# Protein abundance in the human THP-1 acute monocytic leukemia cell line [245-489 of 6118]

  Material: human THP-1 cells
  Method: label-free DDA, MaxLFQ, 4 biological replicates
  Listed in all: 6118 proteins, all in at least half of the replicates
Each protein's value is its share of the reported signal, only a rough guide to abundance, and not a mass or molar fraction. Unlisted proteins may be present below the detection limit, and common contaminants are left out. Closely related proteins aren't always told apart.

DARS1: 0.081%; NUP210: 0.081%; MDH1: 0.081%; TXN: 0.08%; EFTUD2: 0.079%; RPS18: 0.079%; ARPC1B: 0.079%; IMMT: 0.079%; AHCY: 0.078%; PSME1: 0.078%; RPL11: 0.078%; PDCD6IP: 0.078%; PPT1: 0.077%; RPS12: 0.077%; ARHGEF2: 0.077%; FKBP4: 0.076%; RPL17: 0.076%; RPS10-NUDT3: 0.076%; PTPN6: 0.075%; RCC2: 0.075%; SOD1: 0.075%; ARHGDIA: 0.075%; H2AC11/H2AC14/H2AC12/…: 0.074%; TPR: 0.074%; CHD4: 0.074%; PRDX2: 0.074%; XPO1: 0.073%; GMPS: 0.072%; ARPC2: 0.072%.
ACO2: 0.072%; SPTAN1: 0.072%; DUT: 0.072%; RPS13: 0.072%; NUDC: 0.072%; CTSG: 0.072%; RPL13: 0.071%; HMGA1: 0.071%; CS: 0.071%; RAC2: 0.071%; UBA1: 0.071%; RPS6: 0.071%; DDOST: 0.071%; CACYBP: 0.07%; LRRC59: 0.07%; CAPZA1: 0.069%; RPS7: 0.069%; HNRNPA0: 0.069%; SET: 0.069%; EIF3C/EIF3CL: 0.069%; RBMX: 0.069%; CDC42: 0.068%; UGGT1: 0.068%; RPS8: 0.068%; PHB2: 0.068%; CAPG: 0.067%; RHOA: 0.067%; EEF1B2: 0.067%; PYGL: 0.067%.
IGF2R: 0.067%; RPS11: 0.067%; CAND1: 0.066%; SPTBN1: 0.066%; VDAC2: 0.066%; LMAN2: 0.066%; NONO: 0.066%; RPS20: 0.065%; RUVBL1: 0.065%; FH: 0.064%; HMGN3: 0.064%; FABP5: 0.064%; DDX17: 0.064%; PAK2: 0.064%; SAMHD1: 0.064%; SRSF3: 0.063%; MKI67: 0.063%; RANBP1: 0.063%; SMC3: 0.063%; OLA1: 0.063%; HNRNPDL: 0.062%; RPL18: 0.062%; PABPC4: 0.062%; DNAJA1: 0.062%; NUMA1: 0.062%; SUPT16H: 0.062%; YARS1: 0.061%; GART: 0.061%; DHX15: 0.061%.
SF3B3: 0.061%; RPS25: 0.061%; RAP1B/RAP1BL: 0.061%; SRRT: 0.061%; NSF: 0.06%; MICAL1: 0.06%; RANBP2: 0.06%; RPL27A: 0.06%; RPS14: 0.06%; FUBP1: 0.06%; GLO1: 0.06%; HLA-A: 0.06%; FSCN1: 0.059%; TUBB6: 0.059%; FUS: 0.059%; SRSF7: 0.059%; CBX5: 0.059%; TOP2A: 0.059%; HADHB: 0.059%; MYO18A: 0.059%; ZMPSTE24: 0.058%; UQCRC2: 0.058%; PSMA5: 0.057%; MIF: 0.057%; ARF1: 0.057%; IDH1: 0.057%; SDHA: 0.057%; EIF3B: 0.057%; QARS1: 0.056%.
RAB7A: 0.056%; EIF4B: 0.056%; INPP5D: 0.056%; COPB1: 0.056%; SH3BGRL3: 0.056%; CSDE1: 0.055%; SF3B2: 0.055%; CAD: 0.055%; KHDRBS1: 0.054%; ACTR2: 0.054%; COPG1: 0.054%; ALYREF: 0.054%; APEX1: 0.053%; GNAI2: 0.053%; PSMD1: 0.053%; HNRNPF: 0.053%; GBE1: 0.053%; RPL18A: 0.053%; HDLBP: 0.053%; G3BP2: 0.053%; GLUD1: 0.053%; EIF4A3: 0.053%; EIF5B: 0.052%; RPL26: 0.052%; U2AF2: 0.052%; HCLS1: 0.052%; RPL23A: 0.052%; TPP2: 0.051%; PFKL: 0.051%.
SMC1A: 0.051%; NNT: 0.051%; PYCARD: 0.051%; DNMT1: 0.051%; ATP5PB: 0.051%; COMT: 0.051%; SF3A1: 0.051%; PLIN3: 0.05%; SRRM2: 0.05%; YWHAQ: 0.05%; HP1BP3: 0.05%; B2M: 0.05%; RPS23: 0.05%; HDGF: 0.05%; GNB1: 0.05%; LARS1: 0.05%; IARS1: 0.049%; PGM2: 0.049%; C1QBP: 0.049%; ILF2: 0.049%; EIF3L: 0.049%; IPO4: 0.049%; FBL: 0.049%; RPS17: 0.049%; GTF2I: 0.049%; RPS16: 0.049%; RRBP1: 0.049%; EIF2S3/EIF2S3B: 0.049%; RUVBL2: 0.049%.
NOP56: 0.048%; SP100: 0.048%; RPL23: 0.048%; DIAPH1: 0.048%; KARS1: 0.048%; LYZ: 0.048%; MAT2A: 0.048%; ARPC4: 0.048%; ARPC5: 0.047%; THRAP3: 0.047%; RPL10: 0.047%; MYL12A: 0.047%; SRP9: 0.047%; RPL34: 0.047%; LMAN1: 0.046%; RPL24: 0.046%; ADAR: 0.046%; ANXA1: 0.046%; ST13/ST13P5: 0.046%; MAPRE1: 0.046%; CYB5R3: 0.046%; KIF5B: 0.046%; VCL: 0.046%; LASP1: 0.045%; DDX46: 0.045%; DBI: 0.045%; COPB2: 0.045%; SMC4: 0.045%; SMARCA5: 0.045%.
TXNDC5: 0.045%; TNPO1: 0.045%; HNRNPAB: 0.045%; CBX3: 0.045%; RARS1: 0.045%; ATP5PD: 0.045%; RPL19: 0.045%; MYO1G: 0.044%; SMARCC2: 0.044%; DDB1: 0.044%; PPP1CA: 0.044%; NOP58: 0.044%; PEBP1: 0.044%; PRPF19: 0.044%; ZYX: 0.044%; HSPA6: 0.044%; RPS27: 0.043%; TRAP1: 0.043%; RPS15A: 0.043%; SRSF6: 0.043%; PPA1: 0.043%; STRAP: 0.043%; PSME2: 0.043%; LONP1: 0.043%; PSMD11: 0.043%; ACAT1: 0.043%; FEN1: 0.043%; GRB2: 0.043%; BSG: 0.043%.
SMARCC1: 0.043%; COX4I1: 0.043%; PSMC4: 0.042%; COTL1: 0.042%; ETFA: 0.042%; UBA2: 0.042%; RALY: 0.042%; CNBP: 0.042%; SRP14: 0.042%; FMC1/LUC7L2: 0.042%; PSMA1: 0.042%; ABCE1: 0.041%; ANXA4: 0.041%.